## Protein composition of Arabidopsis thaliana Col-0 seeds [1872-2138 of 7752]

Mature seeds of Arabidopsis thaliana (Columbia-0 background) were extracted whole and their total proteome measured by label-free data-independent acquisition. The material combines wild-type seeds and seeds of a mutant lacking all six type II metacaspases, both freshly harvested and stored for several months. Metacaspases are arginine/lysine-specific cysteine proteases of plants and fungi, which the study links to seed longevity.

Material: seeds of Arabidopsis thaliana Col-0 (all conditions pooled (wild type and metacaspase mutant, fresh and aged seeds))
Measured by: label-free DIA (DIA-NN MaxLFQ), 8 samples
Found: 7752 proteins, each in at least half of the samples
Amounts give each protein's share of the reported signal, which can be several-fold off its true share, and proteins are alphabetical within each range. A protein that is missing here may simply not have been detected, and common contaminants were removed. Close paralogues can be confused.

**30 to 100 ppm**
ABI5 – Protein ABSCISIC ACID-INSENSITIVE 5 [Q9SJN0]
ACBP1 – Acyl-CoA-binding domain-containing protein 1 [Q9SM23]
ACBP2 – Acyl-CoA-binding domain-containing protein 2 [Q9STP8]
ACX2 – Acyl-coenzyme A oxidase 2, peroxisomal [O65201]
ADF2 – Actin-depolymerizing factor 2 [Q39251]
AFP2 – Ninja-family protein AFP2 [Q9LMX5]
AHA11 – ATPase 11, plasma membrane-type [Q9LV11]
AKR4C9 – NADPH-dependent aldo-keto reductase, chloroplastic [Q0PGJ6]
ALB4 – ALBINO3-like protein 1, chloroplastic [Q9FYL3]
ALDH10A9 – Aminoaldehyde dehydrogenase ALDH10A9, peroxisomal [Q9STS1]
ALIS3 – ALA-interacting subunit 3 [Q9SLK2]
ALT3 – Acyl-acyl carrier protein thioesterase ATL3, chloroplastic [Q8W583]
AP1M2 – AP-1 complex subunit mu-2 [O22715]
APS2 – ATP sulfurylase 2 [Q43870]
At1g01170 – At1g01170 [Q2HIQ2]
At1g04340 – At1g04340/F19P19_23 [O22690]
At1g06260 – Cysteine proteinases superfamily protein [Q9LNC1]
At1g11930 – Pyridoxal phosphate homeostasis protein [O65386]
At1g14010 – Transmembrane emp24 domain-containing protein p24delta7 [Q8GYG1]
At1g21080 – DNAJ heat shock N-terminal domain-containing protein [Q9LPU3]
At1g30070 – Calcyclin-binding protein [F4I4Q9]
At1g45150 – Alpha-1,6-mannosyl-glycoprotein 2-beta-N-acetylglucosaminyltransferase [Q7Y231]
At1g63830 – PLAC8 family protein [A0A1P8AWU3]
At1g64710 – Alcohol dehydrogenase-like 4 [Q8VZ49]
At1g68220 – Aerobic coproporphyrinogen-III oxidase (DUF1218) [Q9C9F7]
At1g74320 – Probable choline kinase 2 [Q8L518]
At1g77670 – At1g77670 [Q9CAP1]
At1g77710 – Ubiquitin-fold modifier 1 [Q9CA23]
At1g78860 – EP1-like glycoprotein 4 [Q9ZVA5]
At2g14835 – Expressed protein [Q944Q6]
At2g29340 – Tropinone reductase homolog At2g29340 [F4IKM1]
At2g35040 – AICARFT/IMPCHase bienzyme family protein [O64767]
At2g43580 – Endochitinase At2g43580 [O24598]
At2g45060 – Alanine-tRNA ligase [Q94AZ5]
At2g45990 – AT2G45990 protein [O82790]
At2g46140 – Desiccation-related protein At2g46140 [O82355]
At2g47850 – Zinc finger CCCH domain-containing protein 32 [Q84W91]
At3g02880 – Probable inactive receptor kinase At3g02880 [Q9M8T0]
At3g07470 – DUF538 family protein [A0A1I9LNZ1]
At3g07570 – Cytochrome b561 and DOMON domain-containing protein At3g07570 [Q0WRW8]
At3g08947 – ARM repeat superfamily protein [A0A1I9LNM5]
At3g10130 – Heme-binding-like protein At3g10130, chloroplastic [Q9SR77]
At3g11620 – Alpha/beta-Hydrolases superfamily protein [Q0WPD9]
At3g18860 – Transducin family protein / WD-40 repeat family protein [F4J9W8]
At3g21400 – Dynein beta chain, ciliary protein [Q9LIF6]
At3g28720 – Transmembrane protein [A0A1I9LQC2]
At3g53970 – Probable proteasome inhibitor [Q9M330]
At3g54760 – Dentin sialophosphoprotein-like protein [F4JE18]
At3g61260 – Uncharacterized protein At3g61260 [Q9M2D8]
At3g62310 – Probable pre-mRNA-splicing factor ATP-dependent RNA helicase DEAH2 [Q9LZQ9]
At3g62580 – Late embryogenesis abundant protein (LEA) family protein [F4IYB7]
At4g00090 – AT4g00090/F6N15_8 [Q93ZN5]
At4g01870 – TolB protein-like protein [A0A1P8B8B4]
At4g09520 – Cofactor-independent phosphoglycerate mutase [F4JK17]
At4g10430 – TMPIT-like protein [A0A1P8B4Q6]
At4g18810 – NAD(P)-binding Rossmann-fold superfamily protein [F4JRN8]
At4g21110 – AT4g21110/F7J7_50 [O49553]
At4g22235 – Defensin-like protein 95 [Q6NMS3]
At4g27130/At1g54290 – Protein translation factor SUI1 homolog 1 [P41568]
At4g27700 – Rhodanese-like domain-containing protein 14, chloroplastic [Q94A65]
At4g30310 – FGGY carbohydrate kinase domain-containing protein [F4JQ90]
At4g31860 – Probable protein phosphatase 2C 60 [Q9SZ53]
At5g03345 – Membrane magnesium transporter [Q2HIM5]
At5g03610 – GDSL esterase/lipase At5g03610 [Q9LZS7]
At5g10780 – ER membrane protein complex subunit 4 [A8MQD8]
At5g16400 – Thioredoxin F2, chloroplastic [Q9XFH9]
At5g20940 – beta-glucosidase [Q8RWM4]
At5g25940 – Nodulin-like protein [Q9XGZ3]
At5g44320 – Eukaryotic translation initiation factor 3 subunit D [Q9FKV6]
At5g47570 – NADH dehydrogenase [ubiquinone] 1 beta subcomplex subunit 8, mitochondrial [Q9FGK0]
At5g48480 – Uncharacterized protein At5g48480 [Q9LV66]
At5g52580 – TBC1 domain family member 15 [A0A1P8BE11]
ATO – Splicing factor SF3a60 homolog [Q9FG01]
BET11 – Bet1-like SNARE 1-1 [Q9M2J9]
BETAB-AD – Beta-adaptin-like protein B [Q9SUS3]
BGLU25 – Probable inactive beta-glucosidase 25 [O82772]
BOB1 – Protein BOBBER 1 [Q9LV09]
BXL1 – Beta-D-xylosidase 1 [Q9FGY1]
BXL7 – Probable beta-D-xylosidase 7 [Q9SGZ5]
CATHB2 – Cathepsin B-like protease 2 [Q93VC9]
CCD4 – Probable carotenoid cleavage dioxygenase 4, chloroplastic [O49675]
CCOAOMT1 – Caffeoyl-CoA O-methyltransferase 1 [O49499]
CHLP – Geranylgeranyl diphosphate reductase, chloroplastic [Q9CA67]
CID4 – Polyadenylate-binding protein-interacting protein 4 [Q94AM9]
CKA2 – Casein kinase II subunit alpha-2 [Q08466]
CKL2 – Casein kinase 1-like protein 2 [Q9CAI5]
CLO – 110 kDa U5 small nuclear ribonucleoprotein component CLO [Q9LNC5]
CLPT1 – ATP-dependent Clp protease ATP-binding subunit CLPT1, chloroplastic [Q93WL3]
COG7 – Conserved oligomeric Golgi complex subunit 7 [Q9FGN0]
COX6B-1 – Cytochrome c oxidase subunit 6b-1 [Q9S7L9]
CP29B – RNA-binding protein CP29B, chloroplastic [Q9ZUU4]
CPK5 – Calcium-dependent protein kinase 5 [Q38871]
CPN10 – 10 kDa chaperonin, mitochondrial [P34893]
CPN10-2 – 10 kDa chaperonin 2, chloroplastic [O80504]
CSN4 – COP9 signalosome complex subunit 4 [Q8L5U0]
CURT1B – Protein CURVATURE THYLAKOID 1B, chloroplastic [Q8LCA1]
CYP28 – Peptidyl-prolyl cis-trans isomerase CYP28, chloroplastic [O65220]
CYP702A6 – Cytochrome P450, family 702, subfamily A, polypeptide 6 [A0A1P8B7W6]
CYP71B26 – Cytochrome P450 71B26 [Q9LTL0]
CYP76C1 – Cytochrome P450 76C1 [O64636]
DAAT – D-amino-acid transaminase, chloroplastic [Q8L493]
DAPB2 – 4-hydroxy-tetrahydrodipicolinate reductase 2, chloroplastic [Q8LB01]
DCD – Bifunctional D-cysteine desulfhydrase/1-aminocyclopropane-1-carboxylate deaminase, mitochondrial [F4HYF3]
DCI1 – Delta(3,5)-Delta(2,4)-dienoyl-CoA isomerase, peroxisomal [Q9FHR8]
DJ1E – DJ-1 protein homolog E [Q9ZV19]
dl3250c – AT4g14420/dl3250c [O23298]
DL3551W – HAT transposon superfamily [F4JJC1]
DLD – D-lactate dehydrogenase [cytochrome], mitochondrial [Q94AX4]
DRT101 – Phosphoacetylglucosamine mutase [P57750]
DWF5 – 7-dehydrocholesterol reductase [Q9LDU6]
ECH – Golgi apparatus membrane protein-like protein ECHIDNA [Q8LEK2]
EIF2A – Eukaryotic translation initiation factor 2 subunit alpha [Q9FE78]
EIF4G – Eukaryotic translation initiation factor 4G [Q76E23]
EMB3004 – Bifunctional 3-dehydroquinate dehydratase/shikimate dehydrogenase, chloroplastic [Q9SQT8]
ENODL14 – Early nodulin-like protein 14 [Q9SK27]
ENODL15 – Early nodulin-like protein 15 [Q9SZ51]
ENODL3 – Early nodulin-like protein 3 [F4JL85]
ENT1 – Equilibrative nucleotide transporter 1 [Q8VXY7]
FACE1 – CAAX prenyl protease 1 homolog [Q8RX88]
FBA5 – Fructose-bisphosphate aldolase 5, cytosolic [O65581]
FOLB2 – Dihydroneopterin aldolase 2 [Q9FM54]
FPS2 – Farnesyl pyrophosphate synthase 2 [Q43315]
FTSH10 – ATP-dependent zinc metalloprotease FTSH 10, mitochondrial [Q8VZI8]
FTSZ2-1 – Cell division protein FtsZ homolog 2-1, chloroplastic [O82533]
FUM1 – Fumarate hydratase 1, mitochondrial [P93033]
GAL1 – Galactokinase [Q9SEE5]
GASA10 – Gibberellin-regulated protein 10 [Q8LFM2]
GDPDL3 – Glycerophosphodiester phosphodiesterase GDPDL3 [Q9SZ11]
GEBPL – GLABROUS1 enhancer-binding protein-like [Q9SB42]
GGAT1 – Glutamate--glyoxylate aminotransferase 1 [Q9LR30]
GLP4 – Germin-like protein subfamily 2 member 1 [P94014]
GRV2 – DnaJ homolog subfamily C GRV2 [F4IVL6]
GRXS17 – Monothiol glutaredoxin-S17 [Q9ZPH2]
GSTU9 – Glutathione S-transferase U9 [Q9FUT0]
HAG2 – Histone acetyltransferase type B catalytic subunit [Q9FJT8]
HDA2 – Histone deacetylase 2 [Q944K3]
HIPL1 – HIPL1 protein [Q9SSG3]
HIPP07 – Heavy metal-associated isoprenylated plant protein 7 [Q9C5D3]
HIR1 – Hypersensitive-induced response protein 1 [Q9FM19]
HLB1 – Protein HLB1 [Q9FHY8]
HMT3 – Homocysteine S-methyltransferase 3 [Q8LAX0]
HPR3 – Glyoxylate/hydroxypyruvate reductase HPR3 [Q9LE33]
HS1 – Stress-response A/B barrel domain-containing protein HS1 [Q9LUV2]
HSP22.0 – 22.0 kDa heat shock protein [Q38806]
HSP23.6 – 23.6 kDa heat shock protein, mitochondrial [Q96331]
IGPS – Indole-3-glycerol phosphate synthase, chloroplastic [P49572]
ILA – Protein ILITYHIA [F4I893]
IMK3 – Probable leucine-rich repeat receptor-like protein kinase IMK3 [C0LGP9]
IMPA1 – Importin subunit alpha-1 [Q96321]
IMPA4 – Importin subunit alpha-4 [O80480]
ITPK4 – Inositol 1,3,4-trisphosphate 5/6-kinase 4 [O80568]
JAL4 – Jacalin-related lectin 4 [Q9LQ31]
KETCH1 – ARM repeat superfamily protein [Q93VS8]
KING1 – SNF1-related protein kinase regulatory subunit gamma-1 [Q8LBB2]
LRX5 – Leucine-rich repeat extensin-like protein 5 [Q9SN46]
LSM3B – Sm-like protein LSM3B [Q9C6K5]
LTA3 – Dihydrolipoyllysine-residue acetyltransferase component 1 of pyruvate dehydrogenase complex, mitochondrial [Q0WQF7]
LYSA2 – Diaminopimelate decarboxylase 2, chloroplastic [Q94A94]
MBD10 – Methyl-CpG-binding domain-containing protein 10 [Q9XI36]
MES16 – pFDCC methylesterase MES16 [O23512]
MES4 – Methylesterase 4 [O80474]
MJC20.7 – Metal-dependent protein hydrolase [F4K000]
MJJ3.7 – Signal recognition particle receptor subunit beta [Q9FFK7]
MKK5 – Mitogen-activated protein kinase kinase 5 [Q8RXG3]
MMT1 – Methionine S-methyltransferase [Q9LTB2]
MPK4 – Mitogen-activated protein kinase 4 [Q39024]
MPPalpha2 – Probable mitochondrial-processing peptidase subunit alpha-2, chloroplastic/mitochondrial [O04308]
MSJ1.11 – Nuclear protein-like [Q9FMF9]
MTV1 – Protein MODIFIED TRANSPORT TO THE VACUOLE 1 [Q9C5H4]
NAA10 – N-terminal acetyltransferase A complex catalytic subunit NAA10 [Q9FKI4]
NAP1 – Nucleosome assembly protein 12 [A8MRK6]
ND5 – NADH-ubiquinone oxidoreductase chain 5 [P29388]
ND6 – NADH-ubiquinone oxidoreductase chain 6 [P60497]
NERD1 – FG-GAP repeat-containing protein [F4J381]
NODGS – Nodulin/glutamine synthase-like protein [F4J9A0]
NOL – Chlorophyll(ide) b reductase NOL, chloroplastic [Q8LEU3]
NPF7.2 – Protein NRT1/ PTR FAMILY 7.2 [Q8GXN2]
NPU – ATP-dependent helicase/deoxyribonuclease subunit B [Q8L776]
NRPB5A – DNA-directed RNA polymerases II and IV subunit 5A [O81098]
OBAP1B – Oil body-associated protein 1B [Q8GWR2]
OEP6 – At3g63160 [Q9M1X3]
OEP92 – At1g80890 [Q9SAH1]
PA200 – Proteasome activator subunit 4 [F4JC97]
PAB – Protein IN CHLOROPLAST ATPASE BIOGENESIS, chloroplastic [Q94JY0]
PAE3 – Pectin acetylesterase 3 [O80731]
PAHX – Phytanoyl-CoA dioxygenase [Q9ZVF6]
PDF1 – Protodermal factor 1 [Q9S728]
PDH-E1 ALPHA – Pyruvate dehydrogenase E1 component subunit alpha-3, chloroplastic [O24457]
PDS5C – Sister chromatid cohesion protein PDS5 homolog C [Q8GUP3]
PES1 – Phytyl ester synthase 1, chloroplastic [Q9ZVN2]
PFD2 – Prefoldin subunit 2 [Q9LJ98]
PIP1-2 – Aquaporin PIP1-2 [Q06611]
PLC2 – Phosphoinositide phospholipase C 2 [Q39033]
PLR3 – Probable pinoresinol-lariciresinol reductase 3 [O65679]
PLSP1 – Chloroplast processing peptidase [Q8H0W1]
PMRT15 – Protein arginine N-methyltransferase 1.5 [Q8GWT4]
PP2AB1 – Serine/threonine protein phosphatase 2A 55 kDa regulatory subunit B alpha isoform [Q38821]
PPL1 – PsbP-like protein 1, chloroplastic [P82538]
PRA1B4 – PRA1 family protein B4 [O80915]
psaA – Photosystem I P700 chlorophyll a apoprotein A1 [P56766]
psbB – Photosystem II CP47 reaction center protein [P56777]
PSBQ1 – Oxygen-evolving enhancer protein 3-1, chloroplastic [Q9XFT3]
PTC52 – Protochlorophyllide-dependent translocon component 52, chloroplastic [Q8W496]
PYRD – Dihydroorotate dehydrogenase (quinone), mitochondrial [P32746]
QPT – Nicotinate-nucleotide pyrophosphorylase [carboxylating], chloroplastic [Q9ZU32]
RABA4C – Ras-related protein RABA4c [Q9FE79]
RABD2A – Ras-related protein RABD2a [P28188]
RABD2B – Ras-related protein RABD2b [Q9FPJ4]
RACK1C – Small ribosomal subunit protein RACK1x [Q9LV28]
RCA – Ribulose bisphosphate carboxylase/oxygenase activase, chloroplastic [P10896]
RCE1 – NEDD8-conjugating enzyme Ubc12 [Q9SDY5]
RFS4 – Probable galactinol--sucrose galactosyltransferase 4 [Q9SYJ4]
RH53 – DEAD-box ATP-dependent RNA helicase 53, mitochondrial [Q9LUW5]
RIQ1 – Wiskott-aldrich syndrome family protein, putative (DUF1118) [Q9SD79]
RNU1 – U1 small nuclear ribonucleoprotein 70 kDa [Q42404]
ROG2 – Trafficking protein particle complex subunit-like protein [F4JXM9]
RPL10AC – Large ribosomal subunit protein uL1x [P59231]
RPL15 – Large ribosomal subunit protein uL15c [P25873]
RPL27 – Large ribosomal subunit protein bL27c [Q9FLN4]
RPL35D – Large ribosomal subunit protein uL29w [Q9LZ41]
RPL39A – Large ribosomal subunit protein eL39z/eL39x [P51424]
RPL6 – Large ribosomal subunit protein uL6c [O23049]
RPS1 – Small ribosomal subunit protein bS1c [Q93VC7]
rps15 – Small ribosomal subunit protein uS15c [P56805]
RPS20 – Small ribosomal subunit protein bS20c [Q9ASV6]
RPT4A – 26S proteasome regulatory subunit 10B homolog A [Q9SEI3]
RTNLB3 – Reticulon-like protein B3 [Q9SH59]
SCPL26 – Serine carboxypeptidase-like 26 [Q9ZQQ0]
SDP6 – Glycerol-3-phosphate dehydrogenase SDP6, mitochondrial [Q9SS48]
SEC10b – Exocyst complex component SEC10b [X5JB51]
SEC23A – Protein transport protein SEC23 A [Q84WV4]
SEC24B – Protein transport protein SEC24 B [Q9M291]
SEC3A – Exocyst complex component SEC3A [Q9SX85]
SEC8 – Exocyst complex component SEC8 [Q93YU5]
SES1 – Nucleophosmin [Q9SU93]
SMT2 – 24-methylenesterol C-methyltransferase 2 [Q39227]
SNF4 – Sucrose nonfermenting 4-like protein [Q944A6]
SPH5 – S-protein homolog 5 [O23020]
SQD2 – Sulfoquinovosyl transferase SQD2 [Q8S4F6]
SRP19 – Signal recognition particle 19 kDa protein [Q943Z6]
STKL1 – Transcription factor STKL1 [Q8LG05]
STR18 – Thiosulfate sulfurtransferase 18 [Q9FKW8]
STT3A – Dolichyl-diphosphooligosaccharide--protein glycosyltransferase subunit STT3A [Q93ZY3]
STY8 – Serine/threonine-protein kinase STY8 [O22558]
SWO1 – Protein SWOLLEN 1 [F4JP43]
T19K24.16 – At5g44730 [O48587]
T22K18.16 – AT3g10020/T22K18_16 [Q9SR67]
THH1 – Protein TOM THREE HOMOLOG 1 [Q948R8]
TIC22 – Protein TIC 22, chloroplastic [Q9SZB2]
TIC22L – Protein TIC 22-like, chloroplastic [F4J469]
TIM22-2 – Chloroplastic import inner membrane translocase subunit TIM22-2 [Q94EH2]
TKPR2 – Tetraketide alpha-pyrone reductase 2 [Q9CA28]
TNO1 – Trans-Golgi network-localized SYP41-interacting protein 1 [F4I9A2]
TOC159 – Translocase of chloroplast 159, chloroplastic [O81283]
TPS7 – Probable alpha,alpha-trehalose-phosphate synthase [UDP-forming] 7 [Q9LMI0]
TTM1 – Inorganic pyrophosphatase TTM1 [Q9C9B9]
TUBB2/TUBB3 – Tubulin beta-2 chain [Q56YW9]
UGT73C3 – UDP-glycosyltransferase 73C3 [Q9ZQ96]
UGT87A2 – UDP-glycosyltransferase 87A2 [O64733]
UGT91B1 – UDP-glycosyltransferase 91B1 [Q9LSM0]
UREG – Urease accessory protein G [O64700]
VAMP712 – Vesicle-associated membrane protein 712 [Q9SIQ9]
VIPP1 – Membrane-associated protein VIPP1, chloroplastic [O80796]
VSP3 – Acid phosphatase-like protein [Q9M0F5]
XRN3 – 5'-3' exoribonuclease 3 [Q9FQ03]
YIP4B – Protein YIP4b [Q93VH1]
YSL6 – Probable metal-nicotianamine transporter YSL6 [Q6R3K6]